UGGT2 (Uncharacterized protein), Gallus gallus

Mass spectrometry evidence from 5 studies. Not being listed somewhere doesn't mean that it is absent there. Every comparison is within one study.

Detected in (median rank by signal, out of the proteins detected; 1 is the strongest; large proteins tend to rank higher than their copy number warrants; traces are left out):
- embryonic fibroblasts — no. 880 of 2300 (1 study)
- DT40 cells — no. 1700 of 6100 (1 study)
- chondrogenic micromass culture — no. 2800 of 5900 (1 study)
- midbrain — no. 3000 of 5800 (1 study)

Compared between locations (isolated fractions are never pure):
- migrasomes (collagen) vs cell body, in Gallus gallus embryo cells: 3.6-fold higher (n=3)
- migrasomes (trypsin) vs cell body, in Gallus gallus embryo cells: 3-fold higher (n=2)